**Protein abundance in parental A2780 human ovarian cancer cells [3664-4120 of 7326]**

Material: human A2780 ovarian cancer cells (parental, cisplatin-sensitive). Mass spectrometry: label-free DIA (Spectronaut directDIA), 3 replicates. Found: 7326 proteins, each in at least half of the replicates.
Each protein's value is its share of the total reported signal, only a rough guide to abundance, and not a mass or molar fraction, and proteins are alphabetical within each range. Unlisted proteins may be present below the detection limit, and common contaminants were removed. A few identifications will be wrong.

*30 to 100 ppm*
- AAK1 [Q2M2I8]
- AIF1L [Q9BQI0]
- ANKRD11 [Q6UB99]
- ATG4B [Q9Y4P1]
- ATG9A [Q7Z3C6]
- AURKA [O14965]
- BCR [P11274]
- BLOC1S1 [P78537]
- CCNA2 [P20248]
- CDK12 [Q9NYV4]
- CFH [P08603]
- CHD2 [O14647]
- CHMP7 [Q8WUX9]
- CNOT7 [Q9UIV1]
- COL23A1 [Q86Y22]
- COMT [P21964]
- CTSL [P07711]
- CUEDC2 [Q9H467]
- DDX10 [Q13206]
- DMAP1 [Q9NPF5]
- EIF2AK4 [Q9P2K8]
- FHOD1 [Q9Y613]
- FIGNL1 [Q6PIW4]
- GATD1 [Q8NB37]
- GNG12 [Q9UBI6]
- GOLT1B [Q9Y3E0]
- GREB1L [Q9C091]
- GXYLT1 [Q4G148]
- HLTF [Q14527]
- HSP90AB3P [Q58FF7]
- KIF14 [Q15058]
- LRP1 [Q07954]
- MED24 [O75448]
- MEF2C [Q06413]
- MFF [Q9GZY8]
- MGAT1 [P26572]
- MIER1 [Q8N108]
- MLLT11 [Q13015]
- MRPL48 [Q96GC5]
- MZT1 [Q08AG7]
- NARS2 [Q96I59]
- NOC3L [Q8WTT2]
- OPA3 [Q9H6K4]
- PHF14 [O94880]
- PHF21A [Q96BD5]
- PIK3R4 [Q99570]
- POLR3C [Q9BUI4]
- POP5 [Q969H6]
- PPP6R2 [O75170]
- PTCD1 [O75127]
- QRSL1 [Q9H0R6]
- RAB14 [P61106]
- RIMOC1 [A6NDU8]
- RPAIN [Q86UA6]
- RPTOR [Q8N122]
- RWDD4 [Q6NW29]
- SELENOH [Q8IZQ5]
- SETD1A [O15047]
- SIRT1 [Q96EB6]
- SIRT5 [Q9NXA8]
- SMC5 [Q8IY18]
- SMYD3 [Q9H7B4]
- STAT6 [P42226]
- STOM [P27105]
- SURF2 [Q15527]
- SYNRG [Q9UMZ2]
- TBC1D4 [O60343]
- TBL2 [Q9Y4P3]
- TGS1 [Q96RS0]
- THAP11 [Q96EK4]
- TIMELESS [Q9UNS1]
- TM9SF2 [Q99805]
- TRIP11 [Q15643]
- UQCC2 [Q9BRT2]
- UTP20 [O75691]
- VAMP7 [P51809]
- VAPB [O95292]
- VPS26C [O14972]
- VPS33B [Q9H267]
- WAC [Q9BTA9]
- WFIKKN2 [Q8TEU8]

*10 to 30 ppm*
- ADA [P00813]
- ALAD [P13716]
- ALKBH4 [Q9NXW9]
- ANK3 [Q12955]
- ANKRD40 [Q6AI12]
- ANXA1 [P04083]
- ARFIP1 [P53367]
- ARHGEF11 [O15085]
- ARMCX3 [Q9UH62]
- ARMT1 [Q9H993]
- ARPIN [Q7Z6K5]
- ARRB2 [P32121]
- ASCC1 [Q8N9N2]
- ASF1A [Q9Y294]
- ATAD2B [Q9ULI0]
- ATE1 [O95260]
- ATN1 [P54259]
- ATP6V0A1 [Q93050]
- ATR [Q13535]
- BCAP31 [P51572]
- BCL9 [O00512]
- BCS1L [Q9Y276]
- BET1L [Q9NYM9]
- C11orf54 [Q9H0W9]
- C19orf12 [Q9NSK7]
- C1D [Q13901]
- C4A/C4B [P0C0L4]
- CALCOCO2 [Q13137]
- CAMK2G [Q13555]
- CASK [O14936]
- CASKIN2 [Q8WXE0]
- CC2D1A [Q6P1N0]
- CCDC137 [Q6PK04]
- CCDC51 [Q96ER9]
- CCDC59 [Q9P031]
- CCDC93 [Q567U6]
- CCR1 [P32246]
- CD151 [P48509]
- CDC42BPA [Q5VT25]
- CDC45 [O75419]
- CDK5RAP3 [Q96JB5]
- CDKAL1 [Q5VV42]
- CDKN2A [P42771]
- CENPM [Q9NSP4]
- CEP135 [Q66GS9]
- CEP43 [O95684]
- CEP97 [Q8IW35]
- CEPT1 [Q9Y6K0]
- CERT1 [Q9Y5P4]
- CETN2 [P41208]
- CHAC2 [Q8WUX2]
- CHCHD5 [Q9BSY4]
- CHURC1 [Q8WUH1]
- CIT [O14578]
- CLK2 [P49760]
- CMSS1 [Q9BQ75]
- CNOT8 [Q9UFF9]
- COG1 [Q8WTW3]
- COG2 [Q14746]
- COG3 [Q96JB2]
- COMMD1 [Q8N668]
- COMMD3 [Q9UBI1]
- COMMD5 [Q9GZQ3]
- COQ9 [O75208]
- CST5 [P28325]
- CTSA [P10619]
- DCAF1 [Q9Y4B6]
- DCTN5 [Q9BTE1]
- DDX24 [Q9GZR7]
- DDX28 [Q9NUL7]
- DDX31 [Q9H8H2]
- DDX49 [Q9Y6V7]
- DECR2 [Q9NUI1]
- DENND4C [Q5VZ89]
- DERL1 [Q9BUN8]
- DESI1 [Q6ICB0]
- DGLUCY [Q7Z3D6]
- DHTKD1 [Q96HY7]
- DHX37 [Q8IY37]
- DIP2B [Q9P265]
- DLX6 [P56179]
- DMAC2 [Q9NW81]
- DNA2 [P51530]
- DNAJB6 [O75190]
- DNMT3A [Q9Y6K1]
- DSCC1 [Q9BVC3]
- DUS2 [Q9NX74]
- DYRK1A [Q13627]
- EDRF1 [Q3B7T1]
- EHMT1 [Q9H9B1]
- ELP6 [Q0PNE2]
- EMC7 [Q9NPA0]
- EMD [P50402]
- EP300 [Q09472]
- EPHB6 [O15197]
- EPHX1 [P07099]
- EPN3 [Q9H201]
- ERCC3 [P19447]
- ERF [P50548]
- ERGIC1 [Q969X5]
- ERI1 [Q8IV48]
- ERLEC1 [Q96DZ1]
- ERO1B [Q86YB8]
- ETFDH [Q16134]
- ETV3 [P41162]
- EXD2 [Q9NVH0]
- EYA4 [O95677]
- FAIM [Q9NVQ4]
- FAM114A1 [Q8IWE2]
- FAM118B [Q9BPY3]
- FAM177A1 [Q8N128]
- FAM222B [Q8WU58]
- FASTKD5 [Q7L8L6]
- FBRSL1 [Q9HCM7]
- FBXL18 [Q96ME1]
- FES [P07332]
- FLOT2 [Q14254]
- FMC1 [Q96HJ9]
- FOXK2 [Q01167]
- FSD1 [Q9BTV5]
- FUCA1 [P04066]
- FUT11 [Q495W5]
- FZD2 [Q14332]
- GAA [P10253]
- GALK2 [Q01415]
- GCLC [P48506]
- GGH [Q92820]
- GLTP [Q9NZD2]
- GM2A [P17900]
- GOLGA4 [Q13439]
- GOLGB1 [Q14789]
- GOSR1 [O95249]
- GPN3 [Q9UHW5]
- GPRIN3 [Q6ZVF9]
- GPS2 [Q13227]
- GSKIP [Q9P0R6]
- GTF2H1 [P32780]
- GTPBP3 [Q969Y2]
- HAUS7 [Q99871]
- HCFC2 [Q9Y5Z7]
- HDAC6 [Q9UBN7]
- HDDC2 [Q7Z4H3]
- HELLS [Q9NRZ9]
- HLCS [P50747]
- HM13 [Q8TCT9]
- HMG20A [Q9NP66]
- HPCAL1 [P37235]
- HSPA6 [P17066]
- HTRA2 [O43464]
- IKBKB [O14920]
- IKBKG [Q9Y6K9]
- INF2 [Q27J81]
- INTS14 [Q96SY0]
- INTS8 [Q75QN2]
- IRF2 [P14316]
- JMJD1C [Q15652]
- KCTD13 [Q8WZ19]
- KDM2A [Q9Y2K7]
- KIFC1 [Q9BW19]
- KLHDC4 [Q8TBB5]
- KNOP1 [Q1ED39]
- KNSTRN [Q9Y448]
- KTN1 [Q86UP2]
- KYAT1 [Q16773]
- LDHAL6B [Q9BYZ2]
- LGMN [Q99538]
- LIMCH1 [Q9UPQ0]
- LIMD1 [Q9UGP4]
- LPIN3 [Q9BQK8]
- LRRC41 [Q15345]
- LRRC42 [Q9Y546]
- LRRFIP2 [Q9Y608]
- LUZP1 [Q86V48]
- LYSMD1 [Q96S90]
- LZTR1 [Q8N653]
- MAIP1 [Q8WWC4]
- MAK/CILK1 [P20794]
- MALSU1 [Q96EH3]
- MALT1 [Q9UDY8]
- MAP7D1 [Q3KQU3]
- MCAT [Q8IVS2]
- MCCC1 [Q96RQ3]
- MCFD2 [Q8NI22]
- MDP1 [Q86V88]
- MED11 [Q9P086]
- MED15 [Q96RN5]
- MED4 [Q9NPJ6]
- MED6 [O75586]
- MEN1 [O00255]
- METTL17 [Q9H7H0]
- METTL2A [Q96IZ6]
- METTL9 [Q9H1A3]
- MEX3B [Q6ZN04]
- MFN1 [Q8IWA4]
- MFN2 [O95140]
- MGMT [P16455]
- MGST3 [O14880]
- Mgu [P10746]
- MIA3 [Q5JRA6]
- MLLT1 [Q03111]
- MORN1 [Q5T089]
- MPDZ [O75970]
- MPP2 [Q14168]
- MRPL51 [Q4U2R6]
- MRPL55 [Q7Z7F7]
- MRPS33 [Q9Y291]
- MT-ND1 [P03886]
- MTHFS [P49914]
- MTMR1 [Q13613]
- MTX3 [Q5HYI7]
- MVB12A [Q96EY5]
- NAA30 [Q147X3]
- NCAPH2 [Q6IBW4]
- NDUFV3 [P56181]
- NELFE [P18615]
- NEMF [O60524]
- NMI [Q13287]
- NR2F1 [P10589]
- NSL1 [Q96IY1]
- NSMCE3 [Q96MG7]
- NSUN4 [Q96CB9]
- NT5C3B [Q969T7]
- NT5DC1 [Q5TFE4]
- NUB1 [Q9Y5A7]
- OBI1 [Q5W0B1]
- OCRL [Q01968]
- OFD1 [O75665]
- OLFM2 [O95897]
- OSBPL6 [Q9BZF3]
- OTOA [Q7RTW8]
- OXSM [Q9NWU1]
- PAK4 [O96013]
- PARG [Q86W56]
- PARP10 [Q53GL7]
- PARP9 [Q8IXQ6]
- PARVB [Q9HBI1]
- PCDH15 [Q96QU1]
- PCDH8 [O95206]
- PCLAF [Q15004]
- PCYT2 [Q99447]
- PDE4D [Q08499]
- PDK1 [Q15118]
- PDRG1 [Q9NUG6]
- PFKFB3 [Q16875]
- PGRMC2 [O15173]
- PHC2 [Q8IXK0]
- PHF20L1 [A8MW92]
- PHF3 [Q92576]
- PHF6 [Q8IWS0]
- PHYH [O14832]
- PIGS [Q96S52]
- PIGT [Q969N2]
- PIK3C3 [Q8NEB9]
- PLEKHA5 [Q9HAU0]
- POGLUT2 [Q6UW63]
- POLE4 [Q9NR33]
- POLG2 [Q9UHN1]
- POLR2J [P52435]
- POLR3B [Q9NW08]
- POP4 [O95707]
- PPIL4 [Q8WUA2]
- PPM1B [O75688]
- PPOX [P50336]
- PPP1R18 [Q6NYC8]
- PRORP [O15091]
- PRR3 [P79522]
- PRUNE1 [Q86TP1]
- PRXL2A [Q9BRX8]
- PTGFRN [Q9P2B2]
- PTTG1IP [P53801]
- PYGO2 [Q9BRQ0]
- QTRT2 [Q9H974]
- RAB4A [P20338]
- RB1 [P06400]
- RBBP6 [Q7Z6E9]
- RBCK1 [Q9BYM8]
- RBM15B [Q8NDT2]
- RBM28 [Q9NW13]
- RBM6 [P78332]
- RBMX2 [Q9Y388]
- RCOR2 [Q8IZ40]
- RDH14 [Q9HBH5]
- REPS1 [Q96D71]
- RER1 [O15258]
- RIF1 [Q5UIP0]
- RIPK1 [Q13546]
- RIPK2 [O43353]
- RNASEH2B [Q5TBB1]
- RNF31 [Q96EP0]
- RNF7 [Q9UBF6]
- RNGTT [O60942]
- RP2 [O75695]
- RPAP1 [Q9BWH6]
- RPF1 [Q9H9Y2]
- RPP38 [P78345]
- RPUSD2 [Q8IZ73]
- RRM2B [Q7LG56]
- SAP30 [O75446]
- SCO2 [O43819]
- SEC14L1 [Q92503]
- SEC23B [Q15437]
- SEPHS2 [Q99611]
- SESN2 [P58004]
- SEZ6L2 [Q6UXD5]
- SGF29 [Q96ES7]
- SIX1 [Q15475]
- SKP2 [Q13309]
- SLC16A1 [P53985]
- SLC25A15 [Q9Y619]
- SLC2A1 [P11166]
- SLC39A14 [Q15043]
- SLC5A6 [Q9Y289]
- SLX9 [Q9NSI2]
- SMARCA4 [P51532]
- SMG9 [Q9H0W8]
- SMIM12 [Q96EX1]
- SNCG [O76070]
- SNX15 [Q9NRS6]
- SNX16 [P57768]
- SORBS3 [O60504]
- SPAST [Q9UBP0]
- SPRY1 [O43609]
- SRXN1 [Q9BYN0]
- SSNA1 [O43805]
- STAT3 [P40763]
- STAU2 [Q9NUL3]
- STT3A [P46977]
- SZRD1 [Q7Z422]
- TAF6 [P49848]
- TCF12 [Q99081]
- TCP11L1 [Q9NUJ3]
- TDP1 [Q9NUW8]
- TECPR2 [O15040]
- THAP12 [O43422]
- TJAP1 [Q5JTD0]
- TLN2 [Q9Y4G6]
- TMA16 [Q96EY4]
- TOM1L1 [O75674]
- TOP3A [Q13472]
- TOR1AIP2 [Q8NFQ8]
- TOX4 [O94842]
- TRAFD1 [O14545]
- TRAPPC13 [A5PLN9]
- TRAPPC6B [Q86SZ2]
- TRIAP1 [O43715]
- TRIM26 [Q12899]
- TRIM56 [Q9BRZ2]
- TRIOBP [Q9H2D6]
- TSR3 [Q9UJK0]
- TTC33 [Q6PID6]
- TTC38 [Q5R3I4]
- TTC5 [Q8N0Z6]
- UEVLD [Q8IX04]
- URI1 [O94763]
- USP11 [P51784]
- USP22 [Q9UPT9]
- UTP23 [Q9BRU9]
- UTP6 [Q9NYH9]
- UTRN [P46939]
- VKORC1 [Q9BQB6]
- VPS37A [Q8NEZ2]
- WASHC3 [Q9Y3C0]
- WDR54 [Q9H977]
- WIPI2 [Q9Y4P8]
- WIZ [O95785]
- WWP1 [Q9H0M0]
- XRN1 [Q8IZH2]
- YBX2 [Q9Y2T7]
- ZBTB21 [Q9ULJ3]
- ZC3H13 [Q5T200]
- ZFC3H1 [O60293]
- ZFP64 [Q9NTW7]
- ZFYVE16 [Q7Z3T8]
- ZNF579 [Q8NAF0]
- ZNF830 [Q96NB3]
- ZWINT [O95229]